Adss2, Adenylosuccinate synthetase isozyme 2, Rattus norvegicus

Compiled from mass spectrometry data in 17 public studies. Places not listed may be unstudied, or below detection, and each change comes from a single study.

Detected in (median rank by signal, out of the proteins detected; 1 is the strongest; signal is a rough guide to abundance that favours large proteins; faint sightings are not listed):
• INS-1E cells — rank 570 of 6300 (2 studies, 210 to 930)
• PC12 cells — rank 530 of 3900 (1 study)
• trigeminal ganglion — rank 630 of 4800 (1 study)
• spinal cord — rank 1100 of 6700 (2 studies, 190 to 2000)
• submandibular gland — rank 1200 of 4700 (1 study)
• prostate — rank 1200 of 3900 (1 study)
• bone marrow mesenchymal stromal cells — rank 1800 of 7300 (1 study)
• kidney tubules — rank 1700 of 5900 (1 study)
• cardiomyocytes — rank 1500 of 4000 (1 study)
• cardiomyocyte-neuron co-culture — rank 1200 of 2500 (1 study)
• glomerulus — rank 2300 of 6200 (1 study)
• cerebral cortex — rank 2400 of 3900 (1 study)
• heart — rank 2900 of 5300 (2 studies, 2800 to 3000)
• atrial cardiomyocytes — rank 2900 of 4400 (1 study)

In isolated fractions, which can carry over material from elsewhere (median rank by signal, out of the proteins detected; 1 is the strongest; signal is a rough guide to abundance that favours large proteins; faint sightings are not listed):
• INS-1E cells, cytoplasm — rank 83 of 6800 (1 study)
• liver, microsomes — rank 1600 of 5400 (1 study)

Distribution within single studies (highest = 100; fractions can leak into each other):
• fractions of INS-1E cells: cytoplasm 100, whole 31, nucleus 1, membranes 1

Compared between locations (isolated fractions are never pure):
• Rattus norvegicus INS-1E cells | cytoplasm vs total lysate | 2.2-fold higher (n=3)
• Rattus norvegicus INS-1E cells | membrane fraction vs total lysate | 35-fold lower (n=3)
• Rattus norvegicus INS-1E cells | nucleus vs total lysate | 23-fold lower (n=3)